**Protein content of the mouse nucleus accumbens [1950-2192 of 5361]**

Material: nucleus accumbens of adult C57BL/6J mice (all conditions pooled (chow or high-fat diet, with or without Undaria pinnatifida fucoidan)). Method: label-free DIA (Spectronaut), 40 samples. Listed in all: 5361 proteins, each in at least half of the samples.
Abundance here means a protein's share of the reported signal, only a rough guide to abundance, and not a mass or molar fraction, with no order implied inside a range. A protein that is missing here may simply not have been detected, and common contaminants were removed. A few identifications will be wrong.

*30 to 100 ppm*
- Aacs (Acetoacetyl-CoA synthetase) [Q9D2R0]
- Aarsd1 (Alanyl-tRNA editing protein Aarsd1) [Q3THG9]
- Abhd10 (Palmitoyl-protein thioesterase ABHD10, mitochondrial) [Q6PE15]
- Abhd16a (Phosphatidylserine lipase ABHD16A) [Q9Z1Q2]
- Abraxas2 (BRISC complex subunit Abraxas 2) [Q3TCJ1]
- Acap2 (Arf-GAP with coiled-coil, ANK repeat and PH domain-containing protein 2) [Q6ZQK5]
- Acsl4 (Long-chain-fatty-acid--CoA ligase 4) [Q9QUJ7]
- Agpat1 (1-acyl-sn-glycerol-3-phosphate acyltransferase alpha) [O35083]
- Agpat3 (1-acyl-sn-glycerol-3-phosphate acyltransferase gamma) [Q9D517]
- Aida (Axin interactor, dorsalization-associated protein) [Q8C4Q6]
- Aimp1 (Aminoacyl tRNA synthase complex-interacting multifunctional protein 1) [P31230]
- Aplp1 (Amyloid beta precursor like protein 1) [Q03157]
- Aprt (Adenine phosphoribosyltransferase) [P08030]
- Arfgef3 (Brefeldin A-inhibited guanine nucleotide-exchange protein 3) [Q3UGY8]
- Arhgap32 (Rho GTPase-activating protein 32) [Q811P8]
- Arl6 (ADP-ribosylation factor-like protein 6) [O88848]
- Armc6 (Armadillo repeat-containing protein 6) [Q8BNU0]
- Armc8 (Armadillo repeat-containing protein 8) [Q9DBR3]
- Arsb (Arylsulfatase B) [P50429]
- Atxn2l (Ataxin-2-like protein) [Q7TQH0]
- Bckdhb (2-oxoisovalerate dehydrogenase subunit beta, mitochondrial) [Q6P3A8]
- Bub3 (Mitotic checkpoint protein BUB3) [Q9WVA3]
- Bzw1 (eIF5-mimic protein 2) [Q9CQC6]
- Carm1 (Histone-arginine methyltransferase CARM1) [Q9WVG6]
- Cat (Catalase) [P24270]
- Cbx3 (Chromobox protein homolog 3) [P23198]
- Ccdc6 (Coiled-coil domain-containing protein 6) [D3YZP9]
- Ccm2 (Cerebral cavernous malformations protein 2 homolog) [Q8K2Y9]
- Cdc42bpa (Serine/threonine-protein kinase MRCK alpha) [Q3UU96]
- Cdipt (CDP-diacylglycerol--inositol 3-phosphatidyltransferase) [Q8VDP6]
- Cfap36 (Cilia- and flagella-associated protein 36) [Q8C6E0]
- Chat (Choline O-acetyltransferase) [Q03059]
- Chkb (Choline/ethanolamine kinase) [O55229]
- Ciapin1 (Anamorsin) [Q8WTY4]
- Clip1 (CAP-Gly domain-containing linker protein 1) [Q922J3]
- Clip2 (CAP-Gly domain-containing linker protein 2) [Q9Z0H8]
- Cnn3 (Calponin-3) [Q9DAW9]
- Cnot11 (CCR4-NOT transcription complex subunit 11) [Q9CWN7]
- Copb2 (Coatomer subunit beta') [O55029]
- Copz1 (Coatomer subunit zeta-1) [P61924]
- Crot (Peroxisomal carnitine O-octanoyltransferase) [Q9DC50]
- Cryzl1 (Quinone oxidoreductase-like protein 1) [Q921W4]
- Cstf3 (Cleavage stimulation factor subunit 3) [Q99LI7]
- Ctnnd1 (Catenin delta-1) [P30999]
- Cuta (Protein CutA) [Q9CQ89]
- Cwc22 (Pre-mRNA-splicing factor CWC22 homolog) [Q8C5N3]
- Cyb5a (Cytochrome b5) [P56395]
- Dars2 (Aspartate--tRNA ligase, mitochondrial) [Q8BIP0]
- Dctn5 (Dynactin subunit 5) [Q9QZB9]
- Dgkq (Diacylglycerol kinase theta) [Q6P5E8]
- Dglucy (D-glutamate cyclase, mitochondrial) [Q8BH86]
- Dip2c (Dip2c protein) [B2RQ71]
- Dmwd (Dystrophia myotonica WD repeat-containing protein) [Q08274]
- Dnaja3 (DnaJ homolog subfamily A member 3, mitochondrial) [Q99M87]
- Dnajb1 (DnaJ homolog subfamily B member 1) [Q9QYJ3]
- Doc2a (Double C2-like domain-containing protein alpha) [Q7TNF0]
- Drg1 (Developmentally-regulated GTP-binding protein 1) [P32233]
- Dtymk (Thymidylate kinase) [P97930]
- Dynlt3 (Dynein light chain Tctex-type 3) [P56387]
- Eea1 (Early endosome antigen 1) [Q8BL66]
- Efl1 (Elongation factor-like GTPase 1) [Q8C0D5]
- Eif2s2 (Eukaryotic translation initiation factor 2 subunit 2) [Q99L45]
- Eipr1 (EARP and GARP complex-interacting protein 1) [Q8K0G5]
- Elavl1 (ELAV-like protein 1) [P70372]
- Elmo2 (Engulfment and cell motility protein 2) [Q8BHL5]
- Elp1 (Elongator complex protein 1) [Q7TT37]
- Elp3 (Elongator complex protein 3) [Q9CZX0]
- Endog (Endonuclease G, mitochondrial) [O08600]
- Epha4 (Ephrin type-A receptor 4) [Q03137]
- Erp44 (Endoplasmic reticulum resident protein 44) [Q9D1Q6]
- Fam120c (Constitutive coactivator of PPAR-gamma-like protein 2) [Q8C3F2]
- Fam98b (Protein FAM98B) [Q80VD1]
- Fbxo7 (F-box only protein 7) [Q3U7U3]
- Fdxr (NADPH:adrenodoxin oxidoreductase, mitochondrial) [Q61578]
- Fgf12 (Fibroblast growth factor 12) [P61329]
- Flot2 (Flotillin-2) [Q60634]
- Fn3krp (Ketosamine-3-kinase) [Q8K274]
- Fnbp1 (Formin-binding protein 1) [Q80TY0]
- Gabrb1 (Gamma-aminobutyric acid receptor subunit beta-1) [P50571]
- Gabrb2 (Gamma-aminobutyric acid receptor subunit beta-2) [P63137]
- Galk2 (N-acetylgalactosamine kinase) [Q68FH4]
- Gamt (Guanidinoacetate N-methyltransferase) [O35969]
- Gc (Vitamin D-binding protein) [P21614]
- Gfpt1 (Glutamine--fructose-6-phosphate aminotransferase [isomerizing] 1) [P47856]
- Gga1 (ADP-ribosylation factor-binding protein GGA1) [Q8R0H9]
- Gmppa (Mannose-1-phosphate guanylyltransferase regulatory subunit alpha) [Q922H4]
- Gng4 (Guanine nucleotide-binding protein G(I)/G(S)/G(O) subunit gamma-4) [P50153]
- Gng7 (Guanine nucleotide-binding protein G(I)/G(S)/G(O) subunit gamma-7) [Q61016]
- Gnpda2 (Glucosamine-6-phosphate deaminase 2) [Q9CRC9]
- Gpr37l1 (G-protein coupled receptor 37-like 1) [Q99JG2]
- Gripap1 (GRIP1-associated protein 1) [A2AEW8]
- Gsdme (Gasdermin-E) [Q9Z2D3]
- Gstk1 (Glutathione S-transferase kappa 1) [Q9DCM2]
- Gtpbp1 (GTP-binding protein 1) [O08582]
- Haghl (Hydroxyacylglutathione hydrolase-like protein) [Q9DB32]
- Hdhd5 (Haloacid dehalogenase-like hydrolase domain-containing 5) [Q91WM2]
- Hdlbp (Vigilin) [Q8VDJ3]
- Herc4 (Probable E3 ubiquitin-protein ligase HERC4) [Q6PAV2]
- Hexa (Beta-hexosaminidase subunit alpha) [P29416]
- Hid1 (Protein HID1) [Q8R1F6]
- Hnrnpll (Heterogeneous nuclear ribonucleoprotein L-like) [Q921F4]
- Hpx (Hemopexin) [Q91X72]
- Hsd17b11 (Estradiol 17-beta-dehydrogenase 11) [Q9EQ06]
- Hsdl1 (Inactive hydroxysteroid dehydrogenase-like protein 1) [Q8BTX9]
- Htra2 (Serine protease HTRA2, mitochondrial) [Q9JIY5]
- Iba57 (Iron-sulfur cluster assembly factor IBA57, mitochondrial) [Q8CAK1]
- Ilf2 (Interleukin enhancer-binding factor 2) [Q9CXY6]
- Immt (MICOS complex subunit Mic60) [Q8CAQ8]
- Inpp5a (Inositol polyphosphate-5-phosphatase A) [Q7TNC9]
- Katnal1 (Katanin p60 ATPase-containing subunit A-like 1) [Q8K0T4]
- Kcna2 (Potassium voltage-gated channel subfamily A member 2) [P63141]
- Kif3a (Kinesin-like protein KIF3A) [P28741]
- Lcp1 (Plastin-2) [Q61233]
- Lin7b (Protein lin-7 homolog B) [O88951]
- Lman2 (Vesicular integral-membrane protein VIP36) [Q9DBH5]
- Lrp1b (Low-density lipoprotein receptor-related protein 1B) [A2API5]
- Lrrc40 (Leucine-rich repeat-containing protein 40) [Q9CRC8]
- Lyplal1 (Lysophospholipase-like protein 1) [Q3UFF7]
- M6pr (Cation-dependent mannose-6-phosphate receptor) [P24668]
- Macrod1 (ADP-ribose glycohydrolase MACROD1) [Q922B1]
- Map2k6 (Dual specificity mitogen-activated protein kinase kinase 6) [P70236]
- Mapk8ip3 (C-Jun-amino-terminal kinase-interacting protein 3) [Q9ESN9]
- Mapk9 (Mitogen-activated protein kinase 9) [Q9WTU6]
- Mark2 (Serine/threonine-protein kinase MARK2) [Q05512]
- Mecr (Enoyl-[acyl-carrier-protein] reductase, mitochondrial) [Q9DCS3]
- Metap2 (Methionine aminopeptidase 2) [O08663]
- Mettl26 (Methyltransferase-like 26) [Q9DCS2]
- Mfap1 (Microfibrillar-associated protein 1) [Q9CQU1]
- Mical3 ([F-actin]-monooxygenase MICAL3) [Q8CJ19]
- Mien1 (Migration and invasion enhancer 1) [Q9CQ86]
- Mios (GATOR2 complex protein MIOS) [Q8VE19]
- Mog (Myelin-oligodendrocyte glycoprotein) [Q61885]
- Mrpl15 (Large ribosomal subunit protein uL15m) [Q9CPR5]
- Mrps34 (Small ribosomal subunit protein mS34) [Q9JIK9]
- Mrrf (Ribosome-recycling factor, mitochondrial) [Q9D6S7]
- Msra (Mitochondrial peptide methionine sulfoxide reductase) [Q9D6Y7]
- Mtfr1l (Mitochondrial fission regulator 1-like) [Q9CWE0]
- Mtmr2 (Phosphatidylinositol-3,5-bisphosphate 3-phosphatase MTMR2) [Q9Z2D1]
- Ndel1 (Nuclear distribution protein nudE-like 1) [Q9ERR1]
- Ndufa10 (NADH dehydrogenase [ubiquinone] 1 alpha subcomplex subunit 10, mitochondrial) [Q99LC3]
- Ndufa12 (NADH dehydrogenase [ubiquinone] 1 alpha subcomplex subunit 12) [Q7TMF3]
- Ndufa13 (NADH dehydrogenase [ubiquinone] 1 alpha subcomplex subunit 13) [Q9ERS2]
- Ndufaf2 (NADH dehydrogenase [ubiquinone] 1 alpha subcomplex assembly factor 2) [Q59J78]
- Ndufs8 (NADH dehydrogenase [ubiquinone] iron-sulfur protein 8, mitochondrial) [Q8K3J1]
- Ndufv2 (NADH dehydrogenase [ubiquinone] flavoprotein 2, mitochondrial) [Q9D6J6]
- Nebl (LIM zinc-binding domain-containing Nebulette) [Q9DC07]
- Npl (N-acetylneuraminate lyase) [Q9DCJ9]
- Nt5c2 (Cytosolic purine 5'-nucleotidase) [Q3V1L4]
- Nt5c3a (Cytosolic 5'-nucleotidase 3A) [Q9D020]
- Nudt5 (ADP-sugar pyrophosphatase) [Q9JKX6]
- Osbpl10 (Oxysterol-binding protein-related protein 10) [S4R1M9]
- Osbpl2 (Oxysterol-binding protein-related protein 2) [Q8BX94]
- Oxsm (3-oxoacyl-[acyl-carrier-protein] synthase, mitochondrial) [Q9D404]
- Pgs1 (CDP-diacylglycerol--glycerol-3-phosphate 3-phosphatidyltransferase, mitochondrial) [Q8BHF7]
- Pik3r2 (Phosphatidylinositol 3-kinase regulatory subunit beta) [O08908]
- Pitpnm2 (Membrane-associated phosphatidylinositol transfer protein 2) [Q6ZPQ6]
- Pitrm1 (Presequence protease, mitochondrial) [Q8K411]
- Pkia (cAMP-dependent protein kinase inhibitor alpha) [P63248]
- Plppr4 (Phospholipid phosphatase-related protein type 4) [Q7TME0]
- Pmpca (Mitochondrial-processing peptidase subunit alpha) [Q9DC61]
- Pmpcb (Mitochondrial-processing peptidase subunit beta) [Q9CXT8]
- Poldip2 (Polymerase delta-interacting protein 2) [Q91VA6]
- Ppfia4 (Protein tyrosine phosphatase, receptor type, f polypeptide (PTPRF),-interacting protein (liprin), alpha 4) [A0A087WPM2]
- Ppip5k1 (Inositol hexakisphosphate and diphosphoinositol-pentakisphosphate kinase 1) [A2ARP1]
- Ppm1g (Protein phosphatase 1G) [Q61074]
- Ppp1r12a (Protein phosphatase 1 regulatory subunit 12A) [Q9DBR7]
- Ppp1r21 (Protein phosphatase 1 regulatory subunit 21) [Q3TDD9]
- Ppp6r1 (Serine/threonine-protein phosphatase 6 regulatory subunit 1) [Q7TSI3]
- Ppp6r2 (SAPS domain family, member 2, isoform CRA_a) [G3X9K4]
- Preb (Guanine nucleotide-exchange factor SEC12) [Q9WUQ2]
- Prex1 (Phosphatidylinositol 3,4,5-trisphosphate-dependent Rac exchanger 1 protein) [Q69ZK0]
- Prkaa2 (5'-AMP-activated protein kinase catalytic subunit alpha-2) [Q8BRK8]
- Prkcd (Protein kinase C delta type) [P28867]
- Prmt5 (Protein arginine N-methyltransferase 5) [Q8CIG8]
- QNG1 (Queuosine 5'-phosphate N-glycosylase/hydrolase) [G3X8U3]
- Rab31 (Ras-related protein Rab-31) [Q921E2]
- Rab33a (Ras-related protein Rab-33A) [P97950]
- Rap2b (Ras-related protein Rap-2b) [P61226]
- Rap2c (Ras-related protein Rap-2c) [Q8BU31]
- Rasa1 (Protein Rasa1) [E9PYG6]
- Rcan1 (Calcipressin-1) [Q9JHG6]
- Reps1 (RalBP1-associated Eps domain-containing protein 1) [O54916]
- Rfk (Riboflavin kinase) [Q8CFV9]
- Rgs14 (Regulator of G-protein signaling 14) [P97492]
- Rpl30 (Large ribosomal subunit protein eL30) [P62889]
- Rps12 (Small ribosomal subunit protein eS12) [P63323]
- Rps6ka2 (Ribosomal protein S6 kinase alpha-2) [Q9WUT3]
- Rps6ka3 (Ribosomal protein S6 kinase alpha-3) [P18654]
- Rragd (Ras-related GTP-binding protein D) [Q7TT45]
- Rtn4ip1 (NAD(P)H oxidoreductase RTN4IP1, mitochondrial) [Q924D0]
- Ryr2 (Ryanodine receptor 2) [E9Q401]
- Samm50 (Sorting and assembly machinery component 50 homolog) [Q8BGH2]
- Scfd1 (Sec1 family domain-containing protein 1) [Q8BRF7]
- Scfd2 (Sec1 family domain-containing protein 2) [Q8BTY8]
- Scn2b (Sodium channel regulatory subunit beta-2) [Q56A07]
- Sdhd (Succinate dehydrogenase [ubiquinone] cytochrome b small subunit, mitochondrial) [Q9CXV1]
- Serbp1 (SERPINE1 mRNA-binding protein 1) [Q9CY58]
- Serpina1d (Alpha-1-antitrypsin 1-4) [Q00897]
- Serpine2 (Glia-derived nexin) [Q07235]
- Sez6l2 (Seizure 6-like protein 2) [Q4V9Z5]
- Sf3b2 (Splicing factor 3B subunit 2) [Q3UJB0]
- Sfn (14-3-3 protein sigma) [O70456]
- Sfxn1 (Sideroflexin-1) [Q99JR1]
- Sh2b1 (SH2B adapter protein 1) [Q91ZM2]
- Shank2 (SH3 and multiple ankyrin repeat domains protein 2) [Q80Z38]
- Skp1a (S-phase kinase-associated protein 1) [E9PUV4]
- Slc12a2 (Solute carrier family 12 member 2) [E9QM38]
- Slc12a6 (Solute carrier family 12 member 6) [Q924N4]
- Slc27a1 (Long-chain fatty acid transport protein 1) [Q60714]
- Slk (STE20-like serine/threonine-protein kinase) [O54988]
- Sms (Spermine synthase) [P97355]
- Snrnp70 (U1 small nuclear ribonucleoprotein 70 kDa) [Q62376]
- Snrpg (Small nuclear ribonucleoprotein G) [P62309]
- Src (Proto-oncogene tyrosine-protein kinase Src) [P05480]
- Srcin1 (SRC kinase-signaling inhibitor 1) [B1AQX6]
- Stx6 (Syntaxin-6) [Q9JKK1]
- Stxbp3 (Syntaxin-binding protein 3) [Q60770]
- Stxbp5l (Syntaxin-binding protein 5-like) [Q5DQR4]
- Suclg2 (Succinate--CoA ligase [GDP-forming] subunit beta, mitochondrial) [Q9Z2I8]
- Syt2 (Synaptotagmin-2) [P46097]
- Tbc1d10b (TBC1 domain family member 10B) [Q8BHL3]
- Tbcc (Tubulin-specific chaperone C) [Q8VCN9]
- Tcerg1 (Transcription elongation regulator 1) [Q8CGF7]
- Tecr (Very-long-chain enoyl-CoA reductase) [Q9CY27]
- Tfrc (Transferrin receptor protein 1) [Q62351]
- Tmem63c (Osmosensitive cation channel TMEM63C) [Q8CBX0]
- Trappc2 (Trafficking protein particle complex subunit 2) [Q9CQP2]
- Ttc38 (Tetratricopeptide repeat protein 38) [A3KMP2]
- Tubg1 (Tubulin gamma-1 chain) [P83887]
- Uba5 (Ubiquitin-like modifier-activating enzyme 5) [Q8VE47]
- Ubap2l (Ubiquitin-associated protein 2-like) [Q80X50]
- Ubqln2 (Ubiquilin-2) [Q9QZM0]
- Upf1 (Regulator of nonsense transcripts 1) [Q9EPU0]
- Uqcr10 (Cytochrome b-c1 complex subunit 9) [Q8R1I1]
- Uqcrq (Cytochrome b-c1 complex subunit 8) [Q9CQ69]
- Usp46 (Ubiquitin carboxyl-terminal hydrolase 46) [P62069]
- Vim (Vimentin) [P20152]
- Vps11 (Vacuolar protein sorting-associated protein 11 homolog) [Q91W86]
- Vps33b (Vacuolar protein sorting-associated protein 33B) [P59016]
- Wdfy3 (WD repeat and FYVE domain-containing protein 3) [Q6VNB8]
- Wdr44 (WD repeat-containing protein 44) [Q6NVE8]
- Wdr77 (Methylosome protein WDR77) [Q99J09]
- Wipi2 (WD repeat domain phosphoinositide-interacting protein 2) [Q80W47]